## CHS7 – Chitin synthase export chaperone in Saccharomyces cerevisiae

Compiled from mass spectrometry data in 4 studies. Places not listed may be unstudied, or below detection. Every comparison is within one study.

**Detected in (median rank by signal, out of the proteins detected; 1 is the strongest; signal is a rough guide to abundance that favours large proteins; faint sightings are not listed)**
* cultured cells | no. 2500 of 4400 (2 studies, 2200 to 2700)

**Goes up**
* whole-cell homogenate of Saccharomyces cerevisiae (strain SSY122) cells grown in SCD medium; 8 mM DTT (2 h) vs untreated: 3.4-fold (n=3)
* whole-cell homogenate of Saccharomyces cerevisiae (strain SSY122) cells grown in SCD medium; 2 ug/ml tunicamycin (3 h) vs untreated: 3.1-fold (n=3)

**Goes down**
* Saccharomyces cerevisiae cells; 42 °C for 60 min vs 25 °C, Hsf1-depleted Msn2/4-deleted cells: 4.1-fold (n=3)
* Saccharomyces cerevisiae cells; 37 °C for 60 min vs 25 °C, Hsf1-depleted Msn2/4-deleted cells: 2.8-fold (n=3)
* clarified lysate of Saccharomyces cerevisiae BY4742 cells from log-phase culture; desiccated and rehydrated soluble fraction vs total lysate: 2.2-fold (n=3)